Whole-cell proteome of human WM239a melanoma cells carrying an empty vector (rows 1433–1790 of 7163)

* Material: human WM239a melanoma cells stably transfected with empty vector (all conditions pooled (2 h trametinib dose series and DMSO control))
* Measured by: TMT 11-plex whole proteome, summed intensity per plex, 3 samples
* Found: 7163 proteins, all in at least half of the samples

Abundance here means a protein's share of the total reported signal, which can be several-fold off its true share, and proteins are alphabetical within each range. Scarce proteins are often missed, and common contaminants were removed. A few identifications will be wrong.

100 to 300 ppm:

| Gene name | Name |
| --- | --- |
| ATP1B1 | Sodium/potassium-transporting ATPase subunit beta-1 |
| BAG3 | BAG family molecular chaperone regulator 3 |
| CLIP1 | CAP-Gly domain-containing linker protein 1 |
| DIS3 | Exosome complex exonuclease RRP44 |
| FKBP1A | Peptidyl-prolyl cis-trans isomerase FKBP1A |
| GAPVD1 | GTPase-activating protein and VPS9 domain-containing protein 1 |
| METAP1 | Methionine aminopeptidase 1 |
| MPRIP | Myosin phosphatase Rho-interacting protein |
| PGAP1 | GPI inositol-deacylase |
| RBM28 | RNA-binding protein 28 |
| RDH11 | Retinol dehydrogenase 11 |
| SART3 | Spliceosome associated factor 3, U4/U6 recycling protein |
| SEC23B | Protein transport protein Sec23B |
| TBL2 | Transducin beta-like protein 2 |

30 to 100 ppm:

| Gene | Description |
| --- | --- |
| AASDHPPT | L-aminoadipate-semialdehyde dehydrogenase-phosphopantetheinyl transferase |
| ACAA1 | 3-ketoacyl-CoA thiolase, peroxisomal |
| ACAD9 | Complex I assembly factor ACAD9, mitochondrial |
| ACOT1/ACOT2 | Acyl-coenzyme A thioesterase 1 |
| ACP5 | Tartrate-resistant acid phosphatase type 5 |
| ACSL4 | Long-chain-fatty-acid--CoA ligase 4 |
| ACTR1A | Alpha-centractin |
| ADRM1 | Proteasomal ubiquitin receptor ADRM1 |
| AFDN | Afadin |
| AIP | AH receptor-interacting protein |
| AKAP1 | A-kinase anchor protein 1, mitochondrial |
| ANKFY1 | Rabankyrin-5 |
| ANKRD17 | Ankyrin repeat domain-containing protein 17 |
| ANXA7 | Annexin A7 |
| APOE | Apolipoprotein E |
| APP | Amyloid-beta precursor protein |
| ARF5 | ADP-ribosylation factor 5 |
| ARFGEF2 | Brefeldin A-inhibited guanine nucleotide-exchange protein 2 |
| ARMC6 | Armadillo repeat-containing protein 6 |
| ATG3 | Ubiquitin-like-conjugating enzyme ATG3 |
| ATM | Serine-protein kinase ATM |
| ATP13A1 | Endoplasmic reticulum transmembrane helix translocase |
| ATP5ME | ATP synthase F(0) complex subunit e, mitochondrial |
| ATP5MF | ATP synthase F(0) complex subunit f, mitochondrial |
| ATP5PF | ATP synthase peripheral stalk subunit F6, mitochondrial |
| ATP6V1F | V-type proton ATPase subunit F |
| ATP6V1G1 | V-type proton ATPase subunit G 1 |
| BCAP29 | B-cell receptor-associated protein 29 |
| BICD2 | Protein bicaudal D homolog 2 |
| BIN1 | Myc box-dependent-interacting protein 1 |
| BOP1 | Ribosome biogenesis protein BOP1 |
| BRF1 | Transcription factor IIIB 90 kDa subunit |
| BTF3L4 | Transcription factor BTF3 homolog 4 |
| CBFB | Core-binding factor subunit beta |
| CCAR1 | Cell division cycle and apoptosis regulator protein 1 |
| CD81 | CD81 antigen |
| CDC42BPA | Serine/threonine-protein kinase MRCK alpha |
| CDC73 | Parafibromin |
| CDK5RAP3 | CDK5 regulatory subunit-associated protein 3 |
| CDK6 | Cyclin-dependent kinase 6 |
| CENPB | Major centromere autoantigen B |
| CHMP2A | Charged multivesicular body protein 2a |
| CIT | Citron Rho-interacting kinase |
| CLPB | Mitochondrial disaggregase |
| CLTB | Clathrin light chain B |
| CMAS | N-acylneuraminate cytidylyltransferase |
| CMBL | Carboxymethylenebutenolidase homolog |
| CNBP | CCHC-type zinc finger nucleic acid binding protein |
| COPS5 | COP9 signalosome complex subunit 5 |
| COX6C | Cytochrome c oxidase subunit 6C |
| COX7B | Cytochrome c oxidase subunit 7B, mitochondrial |
| CPVL | Probable serine carboxypeptidase CPVL |
| CRK | Adapter molecule crk |
| CRKL | Crk-like protein |
| CRYZ | Quinone oxidoreductase |
| CSK | Tyrosine-protein kinase CSK |
| CSNK1A1 | Casein kinase I isoform alpha |
| CSNK2A2 | Casein kinase II subunit alpha' |
| CSTF2 | Cleavage stimulation factor subunit 2 |
| CUL5 | Cullin-5 |
| CYB5R1 | NADH-cytochrome b5 reductase 1 |
| CYP51A1 | Lanosterol 14-alpha demethylase |
| CZIB | CXXC motif containing zinc binding protein |
| DAP3 | Small ribosomal subunit protein mS29 |
| DAZAP1 | DAZ-associated protein 1 |
| DDX23 | Probable ATP-dependent RNA helicase DDX23 |
| DDX24 | ATP-dependent RNA helicase DDX24 |
| DDX27 | Probable ATP-dependent RNA helicase DDX27 |
| DDX42 | ATP-dependent RNA helicase DDX42 |
| DDX47 | Probable ATP-dependent RNA helicase DDX47 |
| DDX54 | ATP-dependent RNA helicase DDX54 |
| DERA | Deoxyribose-phosphate aldolase |
| DHRS7 | Dehydrogenase/reductase SDR family member 7 |
| DHX29 | ATP-dependent RNA helicase DHX29 |
| DOCK10 | Dedicator of cytokinesis protein 10 |
| DPP7 | Dipeptidyl peptidase 2 |
| DUSP3 | Dual specificity protein phosphatase 3 |
| EBNA1BP2 | Probable rRNA-processing protein EBP2 |
| EDC4 | Enhancer of mRNA-decapping protein 4 |
| EIF2A | Eukaryotic translation initiation factor 2A |
| EIF2AK2 | Interferon-induced, double-stranded RNA-activated protein kinase |
| ELOC | Elongin-C |
| ELP1 | Elongator complex protein 1 |
| EMC10 | ER membrane protein complex subunit 10 |
| ENOPH1 | Enolase-phosphatase E1 |
| ERC1 | ELKS/Rab6-interacting/CAST family member 1 |
| FADS2 | Acyl-CoA 6-desaturase |
| FAM210A | Protein FAM210A |
| FAM98A | Protein FAM98A |
| FDFT1 | Squalene synthase |
| FIP1L1 | Pre-mRNA 3'-end-processing factor FIP1 |
| FIS1 | Mitochondrial fission 1 protein |
| FKBP2 | Peptidyl-prolyl cis-trans isomerase FKBP2 |
| FKBP7 | Peptidyl-prolyl cis-trans isomerase FKBP7 |
| FLOT1 | Flotillin-1 |
| FMN1 | Formin-1 |
| FNDC3A | Fibronectin type-III domain-containing protein 3A |
| FTH1 | Ferritin heavy chain |
| GAS7 | Growth arrest-specific protein 7 |
| GATD3 | Glutamine amidotransferase-like class 1 domain-containing protein 3, mitochondrial |
| GCC2 | GRIP and coiled-coil domain-containing protein 2 |
| GLB1 | Beta-galactosidase |
| GMFB | Glia maturation factor beta |
| GNA11 | Guanine nucleotide-binding protein subunit alpha-11 |
| GNL2 | Nucleolar GTP-binding protein 2 |
| GOLIM4 | Golgi integral membrane protein 4 |
| GORASP2 | Golgi reassembly-stacking protein 2 |
| GPC6 | Glypican-6 |
| GRHPR | Glyoxylate reductase/hydroxypyruvate reductase |
| GSTM2 | Glutathione S-transferase Mu 2 |
| GTF2F2 | General transcription factor IIF subunit 2 |
| HADH | Hydroxyacyl-coenzyme A dehydrogenase, mitochondrial |
| HBS1L | HBS1-like protein |
| HDAC2 | Histone deacetylase 2 |
| HIBADH | 3-hydroxyisobutyrate dehydrogenase, mitochondrial |
| HMBS | Porphobilinogen deaminase |
| HMGB2 | High mobility group protein B2 |
| HMGCS1 | Hydroxymethylglutaryl-CoA synthase, cytoplasmic |
| HMGN1 | Non-histone chromosomal protein HMG-14 |
| IDE | Insulin-degrading enzyme |
| ILK | Scaffold protein ILK |
| ILVBL | 2-hydroxyacyl-CoA lyase 2 |
| INF2 | Inverted formin-2 |
| IRGQ | Immunity-related GTPase family Q protein |
| IST1 | IST1 homolog |
| KDELR1/KDELR2 | ER lumen protein-retaining receptor 1 |
| KIF4A | Chromosome-associated kinesin KIF4A |
| KIFC1 | Kinesin-like protein KIFC1 |
| LACTB2 | Endoribonuclease LACTB2 |
| LBR | Delta(14)-sterol reductase LBR |
| LSM2 | U6 snRNA-associated Sm-like protein LSm2 |
| LZTS1 | Leucine zipper putative tumor suppressor 1 |
| MAGT1 | Dolichyl-diphosphooligosaccharide--protein glycosyltransferase subunit MAGT1 |
| MAP2 | Microtubule-associated protein 2 |
| MAP2K1 | Dual specificity mitogen-activated protein kinase kinase 1 |
| MFAP1 | Microfibrillar-associated protein 1 |
| MIA3 | Transport and Golgi organization protein 1 homolog |
| MMP14 | Matrix metalloproteinase-14 |
| MRPL11 | Large ribosomal subunit protein uL11m |
| MRPL15 | Large ribosomal subunit protein uL15m |
| MRPL37 | Large ribosomal subunit protein mL37 |
| MRPS22 | Small ribosomal subunit protein mS22 |
| MRPS23 | Small ribosomal subunit protein mS23 |
| MRPS5 | Small ribosomal subunit protein uS5m |
| MRPS9 | Small ribosomal subunit protein uS9m |
| MSH2 | DNA mismatch repair protein Msh2 |
| MSH6 | DNA mismatch repair protein Msh6 |
| MSI2 | RNA-binding protein Musashi homolog 2 |
| MYG1 | MYG1 exonuclease |
| NAA50 | N-alpha-acetyltransferase 50 |
| NCAPG | Condensin complex subunit 3 |
| NCAPH | Condensin complex subunit 2 |
| NCBP1 | Nuclear cap-binding protein subunit 1 |
| NDUFA13 | NADH dehydrogenase [ubiquinone] 1 alpha subcomplex subunit 13 |
| NDUFA2 | NADH dehydrogenase [ubiquinone] 1 alpha subcomplex subunit 2 |
| NDUFA5 | NADH dehydrogenase [ubiquinone] 1 alpha subcomplex subunit 5 |
| NDUFA8 | NADH dehydrogenase [ubiquinone] 1 alpha subcomplex subunit 8 |
| NDUFAF2 | NADH dehydrogenase [ubiquinone] 1 alpha subcomplex assembly factor 2 |
| NDUFB10 | NADH dehydrogenase [ubiquinone] 1 beta subcomplex subunit 10 |
| NDUFB11 | NADH dehydrogenase [ubiquinone] 1 beta subcomplex subunit 11, mitochondrial |
| NDUFB5 | NADH dehydrogenase [ubiquinone] 1 beta subcomplex subunit 5, mitochondrial |
| NDUFS4 | NADH dehydrogenase [ubiquinone] iron-sulfur protein 4, mitochondrial |
| NDUFV2 | NADH dehydrogenase [ubiquinone] flavoprotein 2, mitochondrial |
| NEDD8 | Ubiquitin-like protein NEDD8 |
| NEK7 | Serine/threonine-protein kinase Nek7 |
| NEMF | Ribosome quality control complex subunit NEMF |
| NF1 | Neurofibromin |
| NIBAN1 | Protein Niban 1 |
| NIF3L1 | NIF3-like protein 1 |
| NOC3L | Nucleolar complex protein 3 homolog |
| NOLC1 | Nucleolar and coiled-body phosphoprotein 1 |
| NPC1 | NPC intracellular cholesterol transporter 1 |
| NRAS | GTPase NRas |
| NSDHL | Sterol-4-alpha-carboxylate 3-dehydrogenase, decarboxylating |
| NT5E | 5'-nucleotidase |
| NUDCD1 | NudC domain-containing protein 1 |
| NUP107 | Nuclear pore complex protein Nup107 |
| NUP153 | Nuclear pore complex protein Nup153 |
| NUP160 | Nuclear pore complex protein Nup160 |
| NUP50 | Nuclear pore complex protein Nup50 |
| NUP54 | Nucleoporin p54 |
| NUP62 | Nuclear pore glycoprotein p62 |
| OCIAD1 | OCIA domain-containing protein 1 |
| PAFAH1B3 | Platelet-activating factor acetylhydrolase IB subunit alpha1 |
| PAIP1 | Polyadenylate-binding protein-interacting protein 1 |
| PAPOLA | Poly(A) polymerase alpha |
| PARP4 | Protein mono-ADP-ribosyltransferase PARP4 |
| PARVA | Alpha-parvin |
| PBXIP1 | Pre-B-cell leukemia transcription factor-interacting protein 1 |
| PCM1 | Pericentriolar material 1 protein |
| PCNP | PEST proteolytic signal-containing nuclear protein |
| PCYOX1 | Prenylcysteine oxidase 1 |
| PDE12 | 2',5'-phosphodiesterase 12 |
| PDLIM1 | PDZ and LIM domain protein 1 |
| PDPR | Pyruvate dehydrogenase phosphatase regulatory subunit, mitochondrial |
| PDS5A | Sister chromatid cohesion protein PDS5 homolog A |
| PDXDC1 | Pyridoxal-dependent decarboxylase domain-containing protein 1 |
| PEA15 | Astrocytic phosphoprotein PEA-15 |
| PFN2 | Profilin-2 |
| PHF5A | PHD finger-like domain-containing protein 5A |
| PHLDB1 | Pleckstrin homology-like domain family B member 1 |
| PHPT1 | 14 kDa phosphohistidine phosphatase |
| PICALM | Phosphatidylinositol-binding clathrin assembly protein |
| PIP4K2C | Phosphatidylinositol 5-phosphate 4-kinase type-2 gamma |
| PLAA | Phospholipase A-2-activating protein |
| PLOD1 | Procollagen-lysine,2-oxoglutarate 5-dioxygenase 1 |
| PLP1 | Myelin proteolipid protein |
| PLXNB2 | Plexin-B2 |
| PML | Protein PML |
| PMPCA | Mitochondrial-processing peptidase subunit alpha |
| PMVK | Phosphomevalonate kinase |
| POLR1A | DNA-directed RNA polymerase I subunit RPA1 |
| PON2 | Serum paraoxonase/arylesterase 2 |
| PPA2 | Inorganic pyrophosphatase 2, mitochondrial |
| PPCS | Phosphopantothenate--cysteine ligase |
| PPIH | Peptidyl-prolyl cis-trans isomerase H |
| PPIL1 | Peptidyl-prolyl cis-trans isomerase-like 1 |
| PPME1 | Protein phosphatase methylesterase 1 |
| PPP1CA | Serine/threonine-protein phosphatase PP1-alpha catalytic subunit |
| PPP2R5D | Serine/threonine-protein phosphatase 2A 56 kDa regulatory subunit delta isoform |
| PPP6R3 | Serine/threonine-protein phosphatase 6 regulatory subunit 3 |
| PRKACB | cAMP-dependent protein kinase catalytic subunit beta |
| PRKAR2A | cAMP-dependent protein kinase type II-alpha regulatory subunit |
| PRKCD | Protein kinase C delta type |
| PRP4K | Serine/threonine-protein kinase PRP4 homolog |
| PRRC1 | Protein PRRC1 |
| PSIP1 | PC4 and SFRS1-interacting protein |
| PSMD10 | 26S proteasome non-ATPase regulatory subunit 10 |
| PSMD9 | 26S proteasome non-ATPase regulatory subunit 9 |
| PSME4 | Proteasome activator complex subunit 4 |
| PTCD3 | Small ribosomal subunit protein mS39 |
| PTGES2 | Prostaglandin E synthase 2 |
| PTPA | Serine/threonine-protein phosphatase 2A activator |
| PTPN12 | Tyrosine-protein phosphatase non-receptor type 12 |
| PTRH2 | Peptidyl-tRNA hydrolase 2, mitochondrial |
| PUM1 | Pumilio homolog 1 |
| PURA | Transcriptional activator protein Pur-alpha |
| PYCR2 | Pyrroline-5-carboxylate reductase 2 |
| RAB21 | Ras-related protein Rab-21 |
| RAB32 | Ras-related protein Rab-32 |
| RAB35 | Ras-related protein Rab-35 |
| RBM10 | RNA-binding protein 10 |
| RBM12B | RNA-binding protein 12B |
| RENBP | N-acylglucosamine 2-epimerase |
| REXO2 | Oligoribonuclease, mitochondrial |
| RIF1 | Telomere-associated protein RIF1 |
| RMDN1 | Regulator of microtubule dynamics protein 1 |
| RNF213 | E3 ubiquitin-protein ligase RNF213 |
| RPA3 | Replication protein A 14 kDa subunit |
| RPAP3 | RNA polymerase II-associated protein 3 |
| RRP12 | RRP12-like protein |
| RSU1 | Ras suppressor protein 1 |
| RTTN | Rotatin |
| SAFB2 | Scaffold attachment factor B2 |
| SART1 | U4/U6.U5 tri-snRNP-associated protein 1 |
| SCFD1 | Sec1 family domain-containing protein 1 |
| SCPEP1 | Retinoid-inducible serine carboxypeptidase |
| SDCBP | Syntenin-1 |
| SEC11A | Signal peptidase complex catalytic subunit SEC11A |
| SEC24D | Protein transport protein Sec24D |
| SEC62 | Translocation protein SEC62 |
| SERPINB1 | Leukocyte elastase inhibitor |
| SF3A2 | Splicing factor 3A subunit 2 |
| SH3GLB1 | Endophilin-B1 |
| SH3PXD2B | SH3 and PX domain-containing protein 2B |
| SHMT1 | Serine hydroxymethyltransferase, cytosolic |
| SKIC8 | Superkiller complex protein 8 |
| SLC1A5 | Neutral amino acid transporter B(0) |
| SLC35B2 | Adenosine 3'-phospho 5'-phosphosulfate transporter 1 |
| SLC7A5 | Large neutral amino acids transporter small subunit 1 |
| SLTM | SAFB-like transcription modulator |
| SMAP | Small acidic protein |
| SMU1 | WD40 repeat-containing protein SMU1 |
| SNRNP40 | U5 small nuclear ribonucleoprotein 40 kDa protein |
| SNU13 | NHP2-like protein 1 |
| SNW1 | SNW domain-containing protein 1 |
| SNX12 | Sorting nexin-12 |
| SON | Protein SON |
| SPAG9 | C-Jun-amino-terminal kinase-interacting protein 4 |
| SPARC | SPARC |
| SPCS3 | Signal peptidase complex subunit 3 |
| SRPRB | Signal recognition particle receptor subunit beta |
| STK24 | Serine/threonine-protein kinase 24 |
| SUMF2 | Inactive C-alpha-formylglycine-generating enzyme 2 |
| SUPT6H | Transcription elongation factor SPT6 |
| SYAP1 | Synapse-associated protein 1 |
| SYMPK | Symplekin |
| SYPL1 | Synaptophysin-like protein 1 |
| TAOK1 | Serine/threonine-protein kinase TAO1 |
| TAOK3 | Serine/threonine-protein kinase TAO3 |
| TAX1BP1 | Tax1-binding protein 1 |
| TBC1D4 | TBC1 domain family member 4 |
| TBCB | Tubulin-folding cofactor B |
| TBL1XR1 | F-box-like/WD repeat-containing protein TBL1XR1 |
| TFAM | Transcription factor A, mitochondrial |
| THEM4 | Acyl-coenzyme A thioesterase THEM4 |
| TIA1 | Cytotoxic granule associated RNA binding protein TIA1 |
| TIGAR | Fructose-2,6-bisphosphatase TIGAR |
| TIPRL | TIP41-like protein |
| TJP1 | Tight junction protein 1 |
| TMED4 | Transmembrane emp24 domain-containing protein 4 |
| TMED7 | Transmembrane emp24 domain-containing protein 7 |
| TMEM214 | Transmembrane protein 214 |
| TMEM263 | Transmembrane protein 263 |
| TNC | Tenascin |
| TNS3 | Tensin-3 |
| TOMM20 | Mitochondrial import receptor subunit TOM20 homolog |
| TOMM22 | Mitochondrial import receptor subunit TOM22 homolog |
| TPMT | Thiopurine S-methyltransferase |
| TRIM33 | E3 ubiquitin-protein ligase TRIM33 |
| TRMT10C | tRNA methyltransferase 10 homolog C |
| TRMT112 | Multifunctional methyltransferase subunit TRM112-like protein |
| TRPV2 | Transient receptor potential cation channel subfamily V member 2 |
| TSFM | Elongation factor Ts, mitochondrial |
| TSG101 | Tumor susceptibility gene 101 protein |
| TSPO | Translocator protein |
| TTC1 | Tetratricopeptide repeat protein 1 |
| TUBB8 | Tubulin beta-8 chain |
| U2SURP | U2 snRNP-associated SURP motif-containing protein |
| UACA | Uveal autoantigen with coiled-coil domains and ankyrin repeats |
| UAP1L1 | UDP-N-acetylhexosamine pyrophosphorylase-like protein 1 |
| UBE2H | Ubiquitin-conjugating enzyme E2 H |
| UBE3A | Ubiquitin-protein ligase E3A |
| UBE3C | Ubiquitin-protein ligase E3C |
| UBLCP1 | Ubiquitin-like domain-containing CTD phosphatase 1 |
| UBXN1 | UBX domain-containing protein 1 |
| USP15 | Ubiquitin carboxyl-terminal hydrolase 15 |
| USP39 | Ubiquitin carboxyl-terminal hydrolase 39 |
| UTP15 | U3 small nucleolar RNA-associated protein 15 homolog |
| UTP20 | Small subunit processome component 20 homolog |
| VPS13C | Intermembrane lipid transfer protein VPS13C |
| VPS29 | Vacuolar protein sorting-associated protein 29 |
| VTA1 | Vacuolar protein sorting-associated protein VTA1 homolog |
| WBP11 | WW domain-binding protein 11 |
| WDFY1 | WD repeat and FYVE domain-containing protein 1 |
| WDR36 | WD repeat-containing protein 36 |
| WDR82 | WD repeat-containing protein 82 |
| XPO5 | Exportin-5 |
| XYLT1 | Xylosyltransferase 1 |
| YTHDF2 | YTH domain-containing family protein 2 |
| ZC3H18 | Zinc finger CCCH domain-containing protein 18 |
| ZPR1 | Zinc finger protein ZPR1 |
| ZRANB2 | Zinc finger Ran-binding domain-containing protein 2 |
| ZW10 | Centromere/kinetochore protein zw10 homolog |